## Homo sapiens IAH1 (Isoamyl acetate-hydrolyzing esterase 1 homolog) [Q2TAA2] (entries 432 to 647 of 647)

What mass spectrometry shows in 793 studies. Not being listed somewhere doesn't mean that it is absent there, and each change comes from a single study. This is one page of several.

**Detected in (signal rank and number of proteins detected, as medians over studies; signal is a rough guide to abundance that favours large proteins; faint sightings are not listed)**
substantia nigra | #3300 of 5200 (1 study)
OVSAHO cells | #3200 of 5000 (1 study)
NCI-H1975 cells | #4000 of 7900 (1 study)
synovial membrane | #3800 of 7000 (1 study)
metastatic pancreatic ductal adenocarcinoma tumor | #3800 of 7000 (1 study)
Huh7 cells | #4300 of 9000 (4 studies, 3200 to 5500)
MM.1S cells | #3600 of 6400 (6 studies, 3300 to 4000)
HCT116 cells | #3700 of 6700 (13 studies, middle half 3300 to 4400)
pancreatic cancer cells | #3800 of 7000 (2 studies, 2800 to 4800)
iPSC-derived neuronal cells | #4000 of 7600 (1 study)
bladder cancer cell lines | #3200 of 4900 (1 study)
sperm | #3400 of 5300 (2 studies, 1300 to 5500)
IGROV1 cells | #3400 of 5200 (1 study)
stem cell-derived islets | #3200 of 4700 (1 study)
K029A cells | #3800 of 6600 (1 study)
SCaBER cells | #3500 of 5400 (1 study)
Calu-3 cells | #4100 of 7400 (2 studies, 3300 to 4800)
LM3 cells | #3400 of 5300 (1 study)
GAMG cells | #4000 of 7000 (2 studies, 2800 to 5100)
H441 cells | #4200 of 7700 (2 studies, 3800 to 4600)
CD34+ hematopoietic stem/progenitor cells | #4000 of 7000 (1 study)
HEL cells | #3600 of 5500 (1 study)
293T cells | #4200 of 7600 (1 study)
HFFF2 cells (Homo sapiens with Human betaherpesvirus 5) | #4000 of 6800 (1 study)
U251 cells | #3900 of 6600 (2 studies, 3100 to 4800)
1321N1 cells | #5000 of 11000 (1 study)
293T cells (Homo sapiens with Severe acute respiratory syndrome coronavirus 2) | #4200 of 7600 (1 study)
LS1034 cells | #4300 of 7900 (1 study)
OCI-AML5 cells | #3700 of 5900 (1 study)
U937 cells | #3600 of 5400 (4 studies, 1600 to 5000)
JeKo-1 cells | #3700 of 5500 (1 study)
embryoid bodies | #4200 of 7200 (1 study)
MIA PaCa-2 cells | #4000 of 6500 (4 studies, 3500 to 4600)
fibroblasts (Homo sapiens with Murine respirovirus) | #4200 of 7300 (1 study)
KCNR cells | #4700 of 8700 (1 study)
lymphoma cell lines | #4800 of 9100 (1 study)
HCCLM3 cells | #3800 of 5800 (1 study)
luminal progenitor cells | #3800 of 5800 (1 study)
HEL92.1.7 cells | #3900 of 5800 (1 study)
MelJuSo cells | #4100 of 6700 (1 study)
ME-1 cells | #3800 of 5800 (1 study)
HAP1 cells | #4200 of 7000 (3 studies, 3400 to 4500)
urothelial cells (Homo sapiens with BK polyomavirus) | #4400 of 7500 (1 study)
HUVEC-CS cells | #3900 of 5900 (1 study)
LS174T cells | #3900 of 6000 (1 study)
osteoblasts | #4300 of 7100 (1 study)
urothelial cells | #4400 of 7500 (1 study)
hESC-derived organoids | #4400 of 7200 (1 study)
OCI-AML2 cells | #4000 of 6100 (1 study)
PL-21 cells | #3900 of 5700 (1 study)
U1 cells (Homo sapiens with Human immunodeficiency virus 1) | #4200 of 6400 (1 study)
BE(2)-C cells | #4500 of 7400 (1 study)
Huh7 cells (Homo sapiens with Severe acute respiratory syndrome coronavirus 2) | #4500 of 7600 (1 study)
THP-1 macrophages (Homo sapiens with Vaccinia virus) | #4400 of 7200 (1 study)
PEO1 cells | #4200 of 6300 (1 study)
SK-MEL-147 cells | #4700 of 8000 (1 study)
SU.86.86 cells | #4700 of 7900 (1 study)
hepatic stellate cells | #4300 of 6400 (1 study)
MEL202 R625G-DEG cells | #4800 of 7900 (1 study)
EA.hy926 cells | #4900 of 7900 (2 studies, 4300 to 5400)
LS180 cells | #5700 of 11000 (1 study)
proximal tubular epithelial cells | #4400 of 6400 (1 study)
T-ALL cells | #4900 of 7500 (1 study)
LM2 cells | #4900 of 7400 (1 study)
KM12SM cells | #4600 of 6700 (1 study)
renal proximal tubular epithelial cells | #4900 of 7500 (1 study)
renal proximal tubular epithelial cells (Homo sapiens with BK polyomavirus) | #4900 of 7500 (1 study)
T-REx-293 cells | #4800 of 7000 (2 studies, 3600 to 6000)
induced pluripotent stem cells | #4900 of 7200 (1 study)
gastric cancer cell lines | #5000 of 7500 (1 study)
cultured cancer cells | #5300 of 8300 (1 study)
1BR3-hTERT cells | #5000 of 7400 (1 study)
D283 Med cells | #5800 of 9600 (1 study)
HEK293 Flp-In cells | #5500 of 8400 (1 study)
LPS141 cells | #5500 of 8200 (1 study)
SNU-C5 cells | #5400 of 8000 (1 study)
SNU-C5 cells (Homo sapiens with Escherichia coli) | #5800 of 9100 (1 study)
embryonic stem cells | #6200 of 9000 (1 study)

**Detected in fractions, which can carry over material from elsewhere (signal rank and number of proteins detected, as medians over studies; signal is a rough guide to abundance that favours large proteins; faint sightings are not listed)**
stomach, ultrafiltrate below 10 kDa | #310 of 1700 (1 study)
A549 cells, late endosomes (Homo sapiens with Influenza A virus) | #1100 of 7200 (1 study)
MDA-MB-231 cells, cytosol | #870 of 4200 (1 study)
SW480 cells, culture medium | #990 of 5100 (1 study)
angular gyrus, sarkosyl-insoluble fraction | #880 of 4000 (1 study)
foreskin fibroblasts, cytoplasm | #1100 of 5900 (1 study)
A549 cells, early endosomes (Homo sapiens with Influenza A virus) | #1400 of 7400 (1 study)
engineered vascular tissue, soluble extract | #1500 of 8100 (1 study)
IMR-90 cells, soluble fraction | #1900 of 7100 (1 study)
fibroblasts, cytosol (Homo sapiens with Murine respirovirus) | #1700 of 5900 (1 study)
fibroblasts, cytosol | #1800 of 6100 (1 study)

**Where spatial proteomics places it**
cytosol | NCI-H2009 cells, HEK293 cells, SGBS adipocytes, SGBS preadipocytes, iNeurons, CFBE41o- cells, A549 cells

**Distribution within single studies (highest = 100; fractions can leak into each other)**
kidney cancer cell lines 100, pleura cancer cell lines 93, haematopoietic and lymphoid cancer cell lines 78, pancreas cancer cell lines 68, down to endometrium cancer cell lines 24
MDA-MB-157 cells 100, SUM149PT cells 91, HCC1419 cells 69, MCF7 cells 67, down to HCC38 cells 39
foreskin fibroblasts 100, embryoid bodies 34, induced pluripotent stem cells 25
foreskin fibroblasts 100, embryoid bodies 48, embryonic stem cells 36
foreskin fibroblasts 100, embryoid bodies 37, embryonic stem cells 26
OCI-AML3 cells 100, RS4;11 cells 92, KG-1a cells 89, MM1 cells 80, down to SIG-M5 cells 18
SK-MEL-3 cells 100, G-361 cells 92, RPMI-7951 cells 86, A375 cells 68, down to SH-4 cells 43
TALL-104 cells 100, COG-LL-394h cells 93, MN-60 cells 78, DND-41 cells 77, down to KARPAS-45 cells 18
COR-L24 cells 100, TT cells 75, SU.86.86 cells 33, KYSE-270 cells 6
adipocytes 100, white adipose tissue 56, stromal vascular fraction 38
SNU-182 cells 100, SNU-387 cells 71, PLC/PRF/5 cells 57, HLF cells 42, down to HLE cells 13
MCF7 cells 100, NCI-H2030 cells 92, Jurkat cells 64, SK-MEL-2 cells 46, down to BLM cells 10
PANC-1 cells 100, SW1990 cells 66, Panc 10.05 cells 53, HPAC cells 47, down to MIA PaCa-2 cells 26
SNU-182 cells 100, SNU-387 cells 70, PLC/PRF/5 cells 57, HLF cells 42, down to HLE cells 13
fractions of neural stem cells: cytosol 100, whole 72, nucleus 28

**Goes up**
PeS-9 (4 µM, 48 h) vs DMSO vehicle, in human 22Rv1 prostate cancer cells: quantified only in PeS-9 48 h (n=3)
22Rv1 prostate cancer cells vs benign RWPE-1 cells, both in MEM, in human 22Rv1 prostate cancer cells vs human RWPE-1 benign prostate epithelial cells: 1.9x (n=3)
SARS-CoV-2 infection (24 h) vs mock, in human Calu-3 cells: 1.6x (n=3)
cortical organoids (IDMA medium) vs undifferentiated iPSCs, in 10-week cortical organoids differentiated from human induced pluripotent stem cells vs human induced pluripotent stem cells (UCLiOO017-A-1 line): 13x (n=3)
cortical organoids (BrainPhys medium) vs undifferentiated iPSCs, in 10-week cortical organoids differentiated from human induced pluripotent stem cells vs human induced pluripotent stem cells (UCLiOO017-A-1 line): 4.4x (n=3)
120 days of differentiation vs undifferentiated stem cells, in human neocortex-derived neuroepithelial stem cell cultures: 2x (n=2)
embryoid bodies vs iPSCs, in embryoid bodies differentiated from human hi12 iPSCs vs human hi12 induced pluripotent stem cells: 1.4x (n=3)
embryoid body differentiation vs undifferentiated stem cells, in embryoid bodies differentiated from human H9 embryonic stem cells vs human H9 embryonic stem cells: 1.3x (n=3)
embryoid body differentiation vs undifferentiated stem cells, in embryoid bodies differentiated from human HS980 embryonic stem cells vs human HS980 embryonic stem cells: 1.4x (n=3)
YRDC knockdown vs control knockdown, both in high threonine medium, in human GSC456 glioblastoma stem cells: 1.4x (n=4)
gefitinib-resistant HCC827/GR vs parental HCC827, in human HCC827 lung adenocarcinoma cells: 2.7x (n=3)
E326K GCase overexpression vs empty vector, in human Flp-In T-REx HEK293 cells inducibly expressing V5-FLAG-tagged GCase or empty vector: 1.6x (n=2)
L444P GCase overexpression vs empty vector, in human Flp-In T-REx HEK293 cells inducibly expressing V5-FLAG-tagged GCase or empty vector: 1.6x (n=2)
doxycycline-induced SPG7 E409Q vs uninduced (DMSO), in human HEK cells with inducible His-tagged SPG7: 1.8x (n=5)
HNF4A DNA-binding domain deletion vs wild type, at day 9, in hepatic progenitor cells (day 9 of differentiation) derived from human embryonic stem cells: 1.6x (n=4)
HNF4A DNA-binding domain deletion vs wild type, at day 16, in immature hepatocytes (day 16 of differentiation) derived from human embryonic stem cells: 1.6x (n=4)
PHD2 and GSTP1 double knockout vs control, in human HT29 colorectal cancer cells: 2.5x (n=3)
10 µM DUBTAC A1 (48 h) vs DMSO, in human Huh7 cells: 1.7x (n=3)
day 7 vs day 0 of differentiation, in human imBMEP-A immortalized bone marrow erythroid progenitor cells: 2.9x (n=8)
Inflachromene (5 days) vs untreated, in proliferative early-passage human IMR90 lung fibroblasts: 2.1x (n=3)
induced hepatocytes vs iPSCs, both control, in induced hepatocytes differentiated from human iPSCs in culture vs human induced pluripotent stem cells: quantified only in iHep control (n=5)
Ngn2-induced neurons (18 days) vs hiPSCs, in human hiPSC-derived Ngn2-induced neurons vs human hiPSCs: 15x (n=2)
day 4 vs day 0 of neuronal differentiation, in H9 human embryonic stem cells differentiating into induced neurons by NGN2 induction: 1.5x (n=2)
day 6 vs day 0 of neuronal differentiation, in H9 human embryonic stem cells differentiating into induced neurons by NGN2 induction: 1.8x (n=2)
day 8 vs day 0 of neuronal differentiation, in H9 human embryonic stem cells differentiating into induced neurons by NGN2 induction: 2.5x (n=2)
day 10 vs day 0 of neuronal differentiation, in H9 human embryonic stem cells differentiating into induced neurons by NGN2 induction: 2.8x (n=2)
day 12 vs day 0 of neuronal differentiation, in H9 human embryonic stem cells differentiating into induced neurons by NGN2 induction: 3x (n=2)
day 60 vs day 5 of maturation, cTnC D65A mutant, in human iPSC-derived cardiomyocytes: 3x (n=3)
iPSC-derived endothelial cells (day 21) vs undifferentiated iPSCs, in human iPSC-derived endothelial cells vs human induced pluripotent stem cells: 7x (n=3)
day 17 of differentiation vs day 0, in human induced pluripotent stem cells differentiated into keratinocytes in culture: 3.9x (n=5)
day 3 of neuronal differentiation vs undifferentiated iPSCs, in human KOLF2.1J iPSCs differentiated into neurons in culture: 1.7x (n=5)
day 7 of neuronal differentiation vs undifferentiated iPSCs, in human KOLF2.1J iPSCs differentiated into neurons in culture: 2.6x (n=5)
day 10 of neuronal differentiation vs undifferentiated iPSCs, in human KOLF2.1J iPSCs differentiated into neurons in culture: 5.1x (n=5)
day 14 of neuronal differentiation vs undifferentiated iPSCs, in human KOLF2.1J iPSCs differentiated into neurons in culture: 8x (n=5); this study has 2 more such comparisons
day 15 of differentiation vs day 0, wild type, in human LUHMES cells differentiated towards neurons in culture: 2.3x (n=3)
5 uM brequinar (7 days) vs DMSO, in human PaTu-8902 pancreatic cancer cells: 2.1x (n=3)
STAU1 knockdown vs control, in human RD embryonal rhabdomyosarcoma cells: 2.7x (n=3)
10 µM TBBPS vs DMSO (4 days), in in vitro differentiated human SGBS adipocytes: 1.6x (n=4)
10 µM TBBPS vs DMSO (8 days), in in vitro differentiated human SGBS adipocytes: 1.8x (n=4)
10 µM TCBPS vs DMSO (8 days), in in vitro differentiated human SGBS adipocytes: 1.6x (n=4)
retinoic acid (7 days) vs vehicle, in human SH-SY5Y neuroblastoma cells: 2.1x (n=3)
differentiated vs undifferentiated, wild type, in human SH-SY5Y neuroblastoma cells: 1.9x (n=3)
FT671 vs DMSO, undifferentiated, in human SH-SY5Y neuroblastoma cells: 2x (n=3)
retinoic acid then retinoic acid plus TPA in 3% FBS for 6 days vs undifferentiated, in human SH-SY5Y neuroblastoma cells: 1.6x (n=3)
abrocitinib 4 weeks vs before treatment, lesional skin, in skin tape strips from adults with moderate-to-severe atopic dermatitis, abrocitinib arm: 2.1x (n=11)
synovial sarcoma vs undifferentiated pleomorphic sarcoma, in formalin-fixed paraffin-embedded soft tissue sarcoma tumours from patients: 1.6x (n=8)
4 days vs 0 min of differentiation, in human pluripotent stem cells differentiating into cerebral organoids: 1.6x (n=4)
8 days vs 0 min of differentiation, in human pluripotent stem cells differentiating into cerebral organoids: 2.7x (n=4)
early-onset Alzheimer's disease vs age-matched cognitively unimpaired younger controls, in post-mortem middle temporal lobe grey matter from human donors: 1.5x (n=11)
isoprenaline vs vehicle control, in human U937 cell line-derived macrophages: 4x (n=4)
etoposide-resistant WERI-ETOR vs parental WERI-RB1, in human WERI-RB1 retinoblastoma cells: 1.6x (n=5)

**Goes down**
TYW2 knockout vs wild type, in human A375 melanoma cells: 1.5x (n=6)
EBV infection (4 days) vs uninfected, in primary B cells isolated from human peripheral blood and cultured: 1.9x (n=3)
EBV infection (7 days) vs uninfected, in primary B cells isolated from human peripheral blood and cultured: 1.9x (n=3)
EBV infection (14 days) vs uninfected, in primary B cells isolated from human peripheral blood and cultured: 1.7x (n=3)
leukocyte adhesion deficiency vs healthy, in purified blood neutrophil granulocytes from humans: 1.8x (n=3)
adipogenic differentiation (14 days) vs undifferentiated, in human bone marrow-derived mesenchymal stromal cells expanded in culture: 2.1x (n=5)
BT-549 triple-negative breast cancer cells vs non-tumorigenic MCF-10A cells, in human BT-549 breast cancer cells vs human MCF-10A breast epithelial cells: 1.7x (n=9)
anti-CD3/CD28 activation (12 h) vs unstimulated, in human CD4+ T cells isolated from peripheral blood: 8.5x (n=3)
day 43 vs day 0 of differentiation, in human cerebral organoids derived from stem cells: 1.7x (n=4)
96 h after BCR stimulation vs before stimulation, in primary chronic lymphocytic leukemia B cells from peripheral blood of patients, cultured ex vivo: 1.9x (n=6)
BRG1 knockout after 8 months vs early time point, in human HCT116 colorectal cancer cells: 1.5x (n=2)
AAV5 triple transfection (72 h) vs mock transfection, in human FreeStyle 293-F (HEK293) suspension cells: 1.6x (n=3)
HCMV infection (72 h) vs mock, in wild-type cells, in human HFF-1 foreskin fibroblasts: 1.5x (n=4)
MG132 (from 2 h after infection) vs no MG132, in vaccinia virus infection at 12 h, in human HFFF-TERT fibroblasts: 1.7x (n=3)
MERS-CoV infection (24 h) vs mock, in human Huh7 hepatoma cells: 1.3x (n=3)
iPSC 201B7 vs parental dermal fibroblasts, in human induced pluripotent stem cells 201B7 vs human dermal fibroblasts HDF1388 in culture: quantified only in Fibroblasts (n=3)
lesional psoriasis skin vs healthy control skin, in laser-microdissected inner epidermis (excluding stratum corneum) of human skin biopsies: 1.6x (n=8)
HSV-1 (MOI 1, 5 days) vs mock infection, in human iPSC-derived (KOLF2.1J) neurons differentiated for 21 days: 1.6x (n=3)
chronic BRAF-inhibitor resistant vs parental, both DMSO-treated, in human K029A melanoma cells: 1.9x (n=3)
large cell neuroendocrine carcinoma vs adenocarcinoma, in early-stage non-small cell lung cancer tumours: 1.3x (n=10)
co-culture with neural progenitor cells vs spheroids alone, in human MCF-7 breast cancer cells FACS-sorted from 3D spheroids: 1.6x (n=4)
long-term estrogen-deprived (LTED) vs parental, both serum-starved and unstimulated, in human MCF7 breast cancer cells: 1.9x (n=3)
long-term estrogen-deprived (LTED) cells in their own estrogen-free medium vs parental cells in normal medium, in human MCF7 breast cancer cells: 1.5x (n=3)
tamoxifen-resistant (TAMR) cells with 4-hydroxytamoxifen vs parental cells in normal medium, in human MCF7 breast cancer cells: 1.5x (n=3)
long-term estrogen deprivation vs parental regular medium, in human MCF7 breast cancer cells: 1.6x (n=3)
CAF-induced MDSC vs immature dendritic cells, in monocyte-derived myeloid cells from healthy human blood donors: 1.7x (n=3)
signet ring carcinoma cells vs non-cancerous epithelial cells, in laser-microdissected cells from formalin-fixed prostate tissue of a patient with signet ring cell carcinoma: 1.8x (n=3)
day 18 vs day 0 of neuronal induction, 3D culture, in human ReNcell neural stem cells differentiated into neurons: 1.5x (n=2)
48 h after enzymatic dissociation vs undissociated monolayer, in human induced pluripotent stem cell-derived retinal pigment epithelium monolayers: 1.3x (n=3)
enlarged cells vs contact-inhibited cells, both in palbociclib for 6 days, in human RPE1 cells arrested in G1 with palbociclib: 1.4x (n=3)
2 days after wounding vs 1 day after wounding, in full-thickness skin biopsies from leg wounds of healthy older adults: 1.4x (n=14)
7 days after wounding vs 1 day after wounding, in full-thickness skin biopsies from leg wounds of healthy older adults: 1.7x (n=14)
CDS2 knockout vs control sgRNA, in human SK-MEL-2 melanoma cells: 1.6x (n=4)
Semliki Forest virus infection vs mock, in human THP-1 cells: 2.1x (n=4)
temozolomide for 21 days vs untreated, in human U251 glioblastoma cells under continuous temozolomide treatment: 2.2x (n=5)
IFN-γ (24 h) vs untreated control at 24 h, in human U-2 OS osteosarcoma cells: 5.7x (n=3)

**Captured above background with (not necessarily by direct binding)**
NUDT5 Y74F-3xFlag pull-down vs untagged control pull-down, in anti-FLAG pull-downs from human HEK293T cells: 2.6x (n=3, technical repeats)
N3pSof probe (100 µM) vs DMSO, in probe-labelled protein enrichments from human HEK293T cells: quantified only in N3pSof 100 µM (n=4)
DDR1 pY484 phosphopeptide pull-down vs blocked beads, in pull-downs from a mixed lysate of human Jurkat, MCF-7, MV4-11 and SK-N-BE2 cells: 2.6x (n=14, technical repeats)

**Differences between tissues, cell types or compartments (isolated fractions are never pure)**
embryonal carcinoma cells vs foreskin fibroblasts, in Homo sapiens: quantified only in Fibroblasts (n=3)
primary adipocytes vs stromal vascular fraction, in Homo sapiens: 2.5x higher (n=7)
density fraction 4 (endo-lysosomal-enriched EVs) vs fraction 1 (plasma membrane-enriched EVs), in extracellular vesicles isolated by density gradient from postmortem brain tissue of individuals with Alzheimer's disease: 3.1x lower (n=8)
density fraction 7 (mitochondria-enriched EVs) vs fraction 4 (endo-lysosomal-enriched EVs), in extracellular vesicles isolated by density gradient from postmortem brain tissue of individuals with Alzheimer's disease: 1.8x lower (n=8)
density fraction 8 vs fraction 1, in extracellular vesicles isolated by density gradient from postmortem brain tissue of individuals with Alzheimer's disease: 8.2x lower (n=5)
nucleus vs cytosol, resting cells, in Homo sapiens CD4+ T cells: 3.8x lower (n=3)
membrane/organelle fraction vs cytosol, resting cells, in Homo sapiens CD4+ T cells: 2.8x lower (n=3)
isolated cerebral vessels vs bulk cortical tissue, in cortical brain tissue of healthy adult humans: 3.1x lower (n=4)
cultured fibroblasts vs cultured keratinocytes, in Homo sapiens: 2.8x higher (n=5)
supermeres vs extracellular vesicle pellet, 2D culture, in conditioned medium of human DiFi colorectal cancer cells: quantified only in Supermere 2D (n=3)
embryonic stem cells vs foreskin fibroblasts, in Homo sapiens: quantified only in Fibroblasts (n=3)
fibroblasts vs iPSCs, in Homo sapiens: 4x higher (n=3)
foreskin fibroblasts vs H9 embryonic stem cells, in Homo sapiens: 2.8x higher (n=3)
foreskin fibroblasts vs HS980 embryonic stem cells, in Homo sapiens: 3.7x higher (n=3)
HT-29 cells vs iPSCs, in Homo sapiens: 1.4x higher (n=3)
HUVECs vs iPSCs, in Homo sapiens: 6.2x higher (n=3)
hiPS cells vs HEK293 cells, both carrying inducible KRAB-dCas9, in Homo sapiens: 12x lower (n=3)
monocytes vs CD8+ T cells, in Homo sapiens: 2.3x lower (n=4)
nucleus vs cytosol, in human neural stem cells: 3.6x lower (n=4)
stroma vs tumor epithelium, in Homo sapiens: 2.3x higher (n=15)
PC3 vs 22RV1 cells, both vehicle controls in full medium, in Homo sapiens: 3.9x lower (n=2)